## B4DVA7, Beta-hexosaminidase in Homo sapiens

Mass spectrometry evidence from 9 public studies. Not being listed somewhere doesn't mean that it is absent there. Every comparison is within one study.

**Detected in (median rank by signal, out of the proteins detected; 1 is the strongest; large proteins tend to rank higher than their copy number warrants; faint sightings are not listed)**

  coronary artery smooth muscle cells — rank 450 of 3600 (2 studies, 400 to 500)
  craniopharyngioma — rank 870 of 5300 (1 study)
  hTERT-BJ-5ta fibroblasts — rank 690 of 2300 (1 study)
  gingival fibroblasts (Homo sapiens with Human alphaherpesvirus 1) — rank 1200 of 5200 (1 study)
  HMC3 cells — rank 1600 of 8200 (1 study)
  liver microtissues — rank 730 of 1300 (1 study)
  T2 cells — rank 1500 of 4700 (1 study)

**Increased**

  human induced pluripotent stem cells undergoing hepatogenic differentiation; day 12 of HC3X differentiation vs day 0 undifferentiated: 7.2× (n=4)
  human induced pluripotent stem cells undergoing hepatogenic differentiation; day 20 of HC3X differentiation vs day 0 undifferentiated: 8.4× (n=4)